PE P-16:0_24:5

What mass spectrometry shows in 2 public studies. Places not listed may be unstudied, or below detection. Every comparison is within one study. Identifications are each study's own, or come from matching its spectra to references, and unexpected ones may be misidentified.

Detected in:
- U2OS cells (Homo sapiens) | 1 study
- adrenal gland (Mus musculus) | 1 study
- eye (Mus musculus) | 1 study
- testis (Mus musculus) | 1 study